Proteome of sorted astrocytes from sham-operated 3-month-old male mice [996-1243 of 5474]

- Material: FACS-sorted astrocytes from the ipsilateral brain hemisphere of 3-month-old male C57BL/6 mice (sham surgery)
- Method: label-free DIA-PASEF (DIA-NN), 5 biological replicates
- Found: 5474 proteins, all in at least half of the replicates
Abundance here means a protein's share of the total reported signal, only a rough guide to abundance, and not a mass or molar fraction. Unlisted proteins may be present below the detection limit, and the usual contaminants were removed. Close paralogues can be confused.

996. Pre-mRNA-processing factor 19 (Prpf19) [Q99KP6]: 0.016%
997. Radixin (Rdx) [P26043]: 0.016%
998. Diphosphoinositol polyphosphate phosphohydrolase 1 (Nudt3) [Q9JI46]: 0.016%
999. Fumarylacetoacetase (Fah) [P35505]: 0.016%
1000. Pyridoxal kinase (Pdxk) [Q8K183]: 0.016%
1001. Keratin, type II cytoskeletal 8 (Krt8) [P11679]: 0.016%
1002. Leucine-rich PPR motif-containing protein, mitochondrial (Lrpprc) [Q6PB66]: 0.016%
1003. Neurocalcin-delta (Ncald) [Q91X97]: 0.016%
1004. Serine--tRNA ligase, cytoplasmic (Sars1) [P26638]: 0.016%
1005. Serine/arginine repetitive matrix protein 2 (Srrm2) [Q8BTI8]: 0.016%
1006. Eukaryotic initiation factor 4A-I (Eif4a1) [P60843]: 0.016%
1007. WASH complex subunit 4 (Washc4) [Q3UMB9]: 0.016%
1008. Aldo-keto reductase family 1 member A1 (Akr1a1) [Q9JII6]: 0.016%
1009. Ribosome maturation protein SBDS (Sbds) [P70122]: 0.016%
1010. Alanine aminotransferase 1 (Gpt) [Q8QZR5]: 0.016%
1011. Plastin-3 (Pls3) [Q99K51]: 0.016%
1012. RIKEN cDNA 4931406C07 gene (4931406C07Rik) [A0A1L1SSF8]: 0.016%
1013. Small ribosomal subunit protein eS21 (Rps21) [Q9CQR2]: 0.016%
1014. 6-phosphogluconate dehydrogenase, decarboxylating (Pgd) [Q9DCD0]: 0.016%
1015. NADH dehydrogenase [ubiquinone] 1 alpha subcomplex assembly factor 2 (Ndufaf2) [Q59J78]: 0.016%
1016. Prefoldin subunit 2 (Pfdn2) [O70591]: 0.016%
1017. Splicing factor 3A subunit 2 (Sf3a2) [Q62203]: 0.016%
1018. ATP-citrate synthase (Acly) [Q91V92]: 0.016%
1019. Band 4.1-like protein 3 (Epb41l3) [Q9WV92]: 0.015%
1020. Dynamin-like GTPase OPA1, mitochondrial (Opa1) [P58281]: 0.015%
1021. Golgin subfamily A member 2 (Golga2) [Q921M4]: 0.015%
1022. Large ribosomal subunit protein eL14 (Rpl14) [Q9CR57]: 0.015%
1023. Carnitine O-palmitoyltransferase 2, mitochondrial (Cpt2) [P52825]: 0.015%
1024. Serine/threonine-protein kinase 24 (Stk24) [Q99KH8]: 0.015%
1025. Glycerol-3-phosphate phosphatase (Pgp) [Q8CHP8]: 0.015%
1026. Integrin beta-1 (Itgb1) [P09055]: 0.015%
1027. Maleylacetoacetate isomerase (Gstz1) [Q9WVL0]: 0.015%
1028. Saccharopine dehydrogenase-like oxidoreductase (Sccpdh) [Q8R127]: 0.015%
1029. Aquaporin-4 (Aqp4) [P55088]: 0.015%
1030. U6 snRNA-associated Sm-like protein LSm3 (Lsm3) [P62311]: 0.015%
1031. Mitochondrial fission 1 protein (Fis1) [Q9CQ92]: 0.015%
1032. Prostaglandin reductase-3 (Ptgr3) [Q8BGC4]: 0.015%
1033. Ferritin light chain 1 (Ftl1) [P29391]: 0.015%
1034. NADH dehydrogenase [ubiquinone] 1 alpha subcomplex subunit 11 (Ndufa11) [Q9D8B4]: 0.015%
1035. Sorting nexin-1 (Snx1) [Q9WV80]: 0.015%
1036. Farnesyl pyrophosphate synthase (Fdps) [Q920E5]: 0.015%
1037. DnaJ homolog subfamily A member 2 (Dnaja2) [Q9QYJ0]: 0.015%
1038. Protein SEC13 homolog (Sec13) [Q9D1M0]: 0.015%
1039. Cytochrome P450 (Cyp2d22) [Q9JKY7]: 0.015%
1040. 26S proteasome non-ATPase regulatory subunit 9 (Psmd9) [Q9CR00]: 0.015%
1041. Eukaryotic translation initiation factor 3 subunit F (Eif3f) [Q9DCH4]: 0.015%
1042. Twinfilin-1 (Twf1) [Q91YR1]: 0.015%
1043. Frataxin, mitochondrial (Fxn) [O35943]: 0.015%
1044. Estradiol 17-beta-dehydrogenase 11 (Hsd17b11) [Q9EQ06]: 0.015%
1045. Actin-related protein 2/3 complex subunit 2 (Arpc2) [Q9CVB6]: 0.015%
1046. SWI/SNF complex subunit SMARCC2 (Smarcc2) [Q6PDG5]: 0.015%
1047. Casein kinase II subunit alpha (Csnk2a1) [Q60737]: 0.015%
1048. Unconventional myosin-VI (Myo6) [Q64331]: 0.015%
1049. Small ribosomal subunit protein eS6 (Rps6) [P62754]: 0.015%
1050. Nuclear migration protein nudC (Nudc) [O35685]: 0.015%
1051. Cadherin-2 (Cdh2) [P15116]: 0.015%
1052. Endoplasmic reticulum metallopeptidase 1 (Ermp1) [Q3UVK0]: 0.015%
1053. 26S proteasome non-ATPase regulatory subunit 13 (Psmd13) [Q9WVJ2]: 0.015%
1054. Src substrate cortactin (Cttn) [Q60598]: 0.015%
1055. PDZ and LIM domain protein 5 (Pdlim5) [Q8CI51]: 0.015%
1056. B-cell receptor-associated protein 31 (Bcap31) [Q61335]: 0.015%
1057. Carbonyl reductase [NADPH] 1 (Cbr1) [P48758]: 0.015%
1058. TSC22 domain family protein 1 (Tsc22d1) [P62500]: 0.015%
1059. Procathepsin L (Ctsl) [P06797]: 0.015%
1060. Proteasome subunit alpha type-1 (Psma1) [Q9R1P4]: 0.015%
1061. ER membrane protein complex subunit 1 (Emc1) [Q8C7X2]: 0.015%
1062. Thioredoxin-related transmembrane protein 2 (Tmx2) [Q9D710]: 0.015%
1063. Protein lin-7 homolog A (Lin7a) [Q8JZS0]: 0.014%
1064. BDNF/NT-3 growth factors receptor (Ntrk2) [P15209]: 0.014%
1065. Creatine kinase U-type, mitochondrial (Ckmt1) [P30275]: 0.014%
1066. Ubiquitin-conjugating enzyme E2 L3 (Ube2l3) [P68037]: 0.014%
1067. cAMP-dependent protein kinase type II-alpha regulatory subunit (Prkar2a) [P12367]: 0.014%
1068. U5 small nuclear ribonucleoprotein 200 kDa helicase (Snrnp200) [Q6P4T2]: 0.014%
1069. COP9 signalosome complex subunit 4 (Cops4) [O88544]: 0.014%
1070. Acylphosphatase-1 (Acyp1) [P56376]: 0.014%
1071. Small ribosomal subunit protein uS5 (Rps2) [P25444]: 0.014%
1072. Ras-related protein Ral-A (Rala) [P63321]: 0.014%
1073. Phospholipase A and acyltransferase 3 (Plaat3) [Q8R3U1]: 0.014%
1074. Serrate RNA effector molecule homolog (Srrt) [Q99MR6]: 0.014%
1075. Crk-like protein (Crkl) [P47941]: 0.014%
1076. Single-stranded DNA-binding protein, mitochondrial (Ssbp1) [Q9CYR0]: 0.014%
1077. Pre-mRNA-processing-splicing factor 8 (Prpf8) [Q99PV0]: 0.014%
1078. Exostosin-like 2 (Extl2) [Q9ES89]: 0.014%
1079. Protein FAM3C (Fam3c) [Q91VU0]: 0.014%
1080. 26S proteasome non-ATPase regulatory subunit 8 (Psmd8) [Q9CX56]: 0.014%
1081. Endoplasmic reticulum membrane protein complex subunit 7 (Emc7) [Q9EP72]: 0.014%
1082. Adapter molecule crk (Crk) [Q64010]: 0.014%
1083. 26S proteasome non-ATPase regulatory subunit 2 (Psmd2) [Q8VDM4]: 0.014%
1084. Cell adhesion molecule 2 (Cadm2) [Q8BLQ9]: 0.014%
1085. Thioredoxin domain-containing protein 17 (Txndc17) [Q9CQM5]: 0.014%
1086. Platelet-activating factor acetylhydrolase IB subunit beta (Pafah1b1) [P63005]: 0.014%
1087. Cysteine protease ATG4B (Atg4b) [Q8BGE6]: 0.014%
1088. Ras-related protein Rab-4B (Rab4b) [Q91ZR1]: 0.014%
1089. Small VCP/p97-interacting protein (Svip) [Q3UZP4]: 0.014%
1090. Peptidyl-prolyl cis-trans isomerase FKBP4 (Fkbp4) [P30416]: 0.014%
1091. 26S proteasome regulatory subunit 7 (Psmc2) [P46471]: 0.014%
1092. Plasma membrane calcium-transporting ATPase 1 (Atp2b1) [G5E829]: 0.014%
1093. Calpain-2 catalytic subunit (Capn2) [O08529]: 0.014%
1094. Small ribosomal subunit protein uS10 (Rps20) [P60867]: 0.014%
1095. Diablo IAP-binding mitochondrial protein (Diablo) [Q9JIQ3]: 0.014%
1096. SUMO-conjugating enzyme UBC9 (Ube2i) [P63280]: 0.014%
1097. Syntaxin-1B (Stx1b) [P61264]: 0.014%
1098. Large ribosomal subunit protein eL18 (Rpl18) [P35980]: 0.014%
1099. Caldesmon 1 (Cald1) [E9QA16]: 0.014%
1100. PRA1 family protein 2 (Praf2) [Q9JIG8]: 0.014%
1101. Large ribosomal subunit protein eL33 (Rpl35a) [O55142]: 0.014%
1102. Dynactin subunit 3 (Dctn3) [Q9Z0Y1]: 0.014%
1103. WD repeat-containing protein 5 (Wdr5) [P61965]: 0.014%
1104. Ubiquitin carboxyl-terminal hydrolase isozyme L1 (Uchl1) [Q9R0P9]: 0.014%
1105. Serine protease HTRA2, mitochondrial (Htra2) [Q9JIY5]: 0.014%
1106. Eukaryotic translation initiation factor 6 (Eif6) [O55135]: 0.014%
1107. Enolase-phosphatase E1 (Enoph1) [Q8BGB7]: 0.013%
1108. 2-oxoisovalerate dehydrogenase subunit beta, mitochondrial (Bckdhb) [Q6P3A8]: 0.013%
1109. Apolipoprotein D (Apod) [P51910]: 0.013%
1110. AP-2 complex subunit alpha-2 (Ap2a2) [P17427]: 0.013%
1111. Gamma-glutamylcyclotransferase (Ggct) [Q9D7X8]: 0.013%
1112. Phosphatidylinositol-glycan-specific phospholipase D (Gpld1) [O70362]: 0.013%
1113. Synaptophysin (Syp) [Q62277]: 0.013%
1114. Aspartate--tRNA ligase, cytoplasmic (Dars1) [Q922B2]: 0.013%
1115. RNA-binding protein 39 (Rbm39) [Q8VH51]: 0.013%
1116. Serine/threonine-protein kinase PAK 2 (Pak2) [Q8CIN4]: 0.013%
1117. Isoleucine--tRNA ligase, mitochondrial (Iars2) [Q8BIJ6]: 0.013%
1118. Glycine--tRNA ligase (Gars1) [Q9CZD3]: 0.013%
1119. Secernin-1 (Scrn1) [Q9CZC8]: 0.013%
1120. Aldehyde dehydrogenase family 3 member A2 (Aldh3a2) [P47740]: 0.013%
1121. Splicing factor 3B subunit 1 (Sf3b1) [Q99NB9]: 0.013%
1122. General transcription factor II-I (Gtf2i) [Q9ESZ8]: 0.013%
1123. RNA-binding protein FXR1 (Fxr1) [Q61584]: 0.013%
1124. Guanine nucleotide-binding protein G(I)/G(S)/G(O) subunit gamma-7 (Gng7) [Q61016]: 0.013%
1125. Nuclear pore complex protein Nup133 (Nup133) [Q8R0G9]: 0.013%
1126. Ubiquitin carboxyl-terminal hydrolase 14 (Usp14) [Q9JMA1]: 0.013%
1127. 26S proteasome non-ATPase regulatory subunit 11 (Psmd11) [Q8BG32]: 0.013%
1128. Echinoderm microtubule-associated protein-like 2 (Eml2) [Q7TNG5]: 0.013%
1129. Pre-mRNA-processing factor 40 homolog A (Prpf40a) [Q9R1C7]: 0.013%
1130. Bcl-2-like protein 13 (Bcl2l13) [P59017]: 0.013%
1131. Actin-associated protein FAM107A (Fam107a) [Q78TU8]: 0.013%
1132. Glutaredoxin-3 (Glrx3) [Q9CQM9]: 0.013%
1133. 3'(2'),5'-bisphosphate nucleotidase 1 (Bpnt1) [Q9Z0S1]: 0.013%
1134. Methyl-CpG-binding protein 2 (Mecp2) [Q9Z2D6]: 0.013%
1135. Quinone oxidoreductase-like protein 2 (Cryzl2) [Q3UNZ8]: 0.013%
1136. Cytochrome c oxidase subunit 7A1, mitochondrial (Cox7a1) [P56392]: 0.013%
1137. Zinc finger and BTB domain-containing protein 20 (Zbtb20) [Q8K0L9]: 0.013%
1138. Pre-mRNA 3'-end-processing factor FIP1 (Fip1l1) [Q9D824]: 0.013%
1139. Cytochrome c oxidase assembly factor 3 homolog, mitochondrial (Coa3) [Q9D2R6]: 0.013%
1140. Cytoplasmic FMR1-interacting protein 1 (Cyfip1) [Q7TMB8]: 0.013%
1141. DNA-directed RNA polymerase II subunit RPB3 (Polr2c) [P97760]: 0.013%
1142. Cell division control protein 42 homolog (Cdc42) [P60766]: 0.013%
1143. Nucleolar and coiled-body phosphoprotein 1 (Nolc1) [E9Q5C9]: 0.013%
1144. Transmembrane emp24 domain-containing protein 2 (Tmed2) [Q9R0Q3]: 0.013%
1145. Myelin-oligodendrocyte glycoprotein (Mog) [Q61885]: 0.013%
1146. Protein FAM98B (Fam98b) [Q80VD1]: 0.013%
1147. Large ribosomal subunit protein eL15 (Rpl15) [Q9CZM2]: 0.013%
1148. Protein LSM12 (Lsm12) [Q9D0R8]: 0.013%
1149. Thioredoxin domain-containing protein 5 (Txndc5) [Q91W90]: 0.013%
1150. Actin-related protein 2/3 complex subunit 3 (Arpc3) [Q9JM76]: 0.013%
1151. Glutaredoxin-1 (Glrx) [Q9QUH0]: 0.013%
1152. V-type proton ATPase subunit C 1 (Atp6v1c1) [Q9Z1G3]: 0.013%
1153. Phosphatidylinositol 5-phosphate 4-kinase type-2 alpha (Pip4k2a) [O70172]: 0.013%
1154. Galectin-related protein (Lgalsl) [Q8VED9]: 0.013%
1155. Iron-sulfur cluster assembly enzyme ISCU (Iscu) [Q9D7P6]: 0.013%
1156. Small ubiquitin-related modifier 1 (Sumo1) [P63166]: 0.013%
1157. Brain and acute leukemia cytoplasmic protein (Baalc) [Q8VHV1]: 0.013%
1158. Cathepsin Z (Ctsz) [Q9WUU7]: 0.013%
1159. COP9 signalosome complex subunit 2 (Cops2) [P61202]: 0.013%
1160. m7GpppX diphosphatase (Dcps) [Q9DAR7]: 0.013%
1161. aldose reductase (Akr1b10) [G5E895]: 0.013%
1162. Transmembrane protein 11, mitochondrial (Tmem11) [Q8BK08]: 0.013%
1163. Nuclear pore complex protein Nup98-Nup96 (Nup98) [Q6PFD9]: 0.013%
1164. Protein BRICK1 (Brk1) [Q91VR8]: 0.013%
1165. Lon protease homolog, mitochondrial (Lonp1) [Q8CGK3]: 0.013%
1166. Sodium- and chloride-dependent glycine transporter 1 (Slc6a9) [P28571]: 0.013%
1167. Bifunctional purine biosynthesis protein ATIC (Atic) [Q9CWJ9]: 0.013%
1168. DnaJ homolog subfamily A member 1 (Dnaja1) [P63037]: 0.013%
1169. S-adenosylmethionine synthase isoform type-2 (Mat2a) [Q3THS6]: 0.013%
1170. Prostaglandin reductase 2 (Ptgr2) [Q8VDQ1]: 0.013%
1171. ER membrane protein complex subunit 2 (Emc2) [Q9CRD2]: 0.013%
1172. Integrin alpha-V (Itgav) [P43406]: 0.013%
1173. PHD finger-like domain-containing protein 5A (Phf5a) [P83870]: 0.013%
1174. Protein Hook homolog 3 (Hook3) [Q8BUK6]: 0.013%
1175. Coatomer subunit epsilon (Cope) [O89079]: 0.013%
1176. Aminomethyltransferase, mitochondrial (Amt) [Q8CFA2]: 0.013%
1177. Keratin, type I cytoskeletal 18 (Krt18) [P05784]: 0.013%
1178. Protein GOLM2 (Golm2) [Q6P2L7]: 0.012%
1179. Persulfide dioxygenase ETHE1, mitochondrial (Ethe1) [Q9DCM0]: 0.012%
1180. Vesicle-trafficking protein SEC22b (Sec22b) [O08547]: 0.012%
1181. Kinesin-1 heavy chain (Kif5b) [Q61768]: 0.012%
1182. DnaJ homolog subfamily B member 2 (Dnajb2) [Q9QYI5]: 0.012%
1183. Mitochondrial import receptor subunit TOM6 homolog (Tomm6) [Q9CQN3]: 0.012%
1184. UMP-CMP kinase 2, mitochondrial (Cmpk2) [Q3U5Q7]: 0.012%
1185. Mitochondrial import inner membrane translocase subunit Tim8 B (Timm8b) [P62077]: 0.012%
1186. Active breakpoint cluster region-related protein (Abr) [Q5SSL4]: 0.012%
1187. AH receptor-interacting protein (Aip) [O08915]: 0.012%
1188. KH domain-containing, RNA-binding, signal transduction-associated protein 3 (Khdrbs3) [Q9R226]: 0.012%
1189. Lysosomal protective protein (Ctsa) [P16675]: 0.012%
1190. c-Myc-binding protein (Mycbp) [Q9EQS3]: 0.012%
1191. Small ribosomal subunit protein eS7 (Rps7) [P62082]: 0.012%
1192. Dolichyl-diphosphooligosaccharide--protein glycosyltransferase subunit DAD1 (Dad1) [P61804]: 0.012%
1193. E3 SUMO-protein ligase RanBP2 (Ranbp2) [Q9ERU9]: 0.012%
1194. Lactadherin (Mfge8) [P21956]: 0.012%
1195. Carbonic anhydrase 4 (Ca4) [Q64444]: 0.012%
1196. Cell division cycle and apoptosis regulator protein 1 (Ccar1) [Q8CH18]: 0.012%
1197. BPTF-associated chromatin complex component 1 (Bacc1) [Q9DCT6]: 0.012%
1198. Aspartyl/asparaginyl beta-hydroxylase (Asph) [Q8BSY0]: 0.012%
1199. Mitochondrial import inner membrane translocase subunit Tim9 (Timm9) [Q9WV98]: 0.012%
1200. Acyl-protein thioesterase 1 (Lypla1) [P97823]: 0.012%
1201. Enoyl-[acyl-carrier-protein] reductase, mitochondrial (Mecr) [Q9DCS3]: 0.012%
1202. RWD domain-containing protein 1 (Rwdd1) [Q9CQK7]: 0.012%
1203. Auxilin (Dnajc6) [Q80TZ3]: 0.012%
1204. Glutamate--cysteine ligase regulatory subunit (Gclm) [O09172]: 0.012%
1205. Coiled-coil domain-containing protein 90B, mitochondrial (Ccdc90b) [Q8C3X2]: 0.012%
1206. Ferredoxin-2, mitochondrial (Fdx2) [Q9CPW2]: 0.012%
1207. 14-3-3 protein eta (Ywhah) [P68510]: 0.012%
1208. Prefoldin subunit 4 (Pfdn4) [E9Q6U4]: 0.012%
1209. Formin-binding protein 1 (Fnbp1) [Q80TY0]: 0.012%
1210. rRNA 2'-O-methyltransferase fibrillarin (Fbl) [P35550]: 0.012%
1211. 7-dehydrocholesterol reductase (Dhcr7) [O88455]: 0.012%
1212. Nuclear pore complex protein Nup214 (Nup214) [Q80U93]: 0.012%
1213. Acyl-CoA 6-desaturase (Fads2) [Q9Z0R9]: 0.012%
1214. Septin-9 (Septin9) [Q80UG5]: 0.012%
1215. Guanine nucleotide-binding protein subunit alpha-11 (Gna11) [P21278]: 0.012%
1216. Gamma-soluble NSF attachment protein (Napg) [Q9CWZ7]: 0.012%
1217. Guanine nucleotide-binding protein subunit beta-5 (Gnb5) [P62881]: 0.012%
1218. Transmembrane emp24 domain-containing protein 5 (Tmed5) [Q9CXE7]: 0.012%
1219. Golgi reassembly-stacking protein 2 (Gorasp2) [Q99JX3]: 0.012%
1220. Thioredoxin-related transmembrane protein 4 (Tmx4) [Q8C0L0]: 0.012%
1221. Protein CutA (Cuta) [Q9CQ89]: 0.012%
1222. 3-hydroxyacyl-CoA dehydrogenase type-2 (Hsd17b10) [O08756]: 0.012%
1223. Neural cell adhesion molecule 1 (Ncam1) [P13595]: 0.012%
1224. Protein NipSnap homolog 3B (Nipsnap3b) [Q9CQE1]: 0.012%
1225. Omega-amidase NIT2 (Nit2) [Q9JHW2]: 0.012%
1226. Nucleosome assembly protein 1-like 1 (Nap1l1) [P28656]: 0.012%
1227. MICOS complex subunit MIC13 (Micos13) [Q8R404]: 0.012%
1228. Tropomodulin-1 (Tmod1) [P49813]: 0.012%
1229. Ras-related protein Rap-2b (Rap2b) [P61226]: 0.012%
1230. Serine/threonine-protein phosphatase 5 (Ppp5c) [Q60676]: 0.012%
1231. Microtubule-associated protein 2 (Map2) [P20357]: 0.012%
1232. Protein SON (Son) [Q9QX47]: 0.012%
1233. Splicing factor U2AF 35 kDa subunit (U2af1) [Q9D883]: 0.012%
1234. Fermitin family homolog 2 (Fermt2) [Q8CIB5]: 0.012%
1235. DnaJ homolog subfamily B member 11 (Dnajb11) [Q99KV1]: 0.012%
1236. von Willebrand factor A domain-containing protein 5A (Vwa5a) [Q99KC8]: 0.012%
1237. Purine nucleoside phosphorylase (Pnp) [P23492]: 0.012%
1238. Tropomyosin alpha-1 chain (Tpm1) [P58771]: 0.012%
1239. 26S proteasome non-ATPase regulatory subunit 1 (Psmd1) [Q3TXS7]: 0.012%
1240. Glutathione S-transferase Mu 7 (Gstm7) [Q80W21]: 0.012%
1241. Adenylyl cyclase-associated protein 2 (Cap2) [Q9CYT6]: 0.012%
1242. Hypoxanthine-guanine phosphoribosyltransferase (Hprt1) [P00493]: 0.012%
1243. Mitochondrial import receptor subunit TOM70 (Tomm70) [Q9CZW5]: 0.012%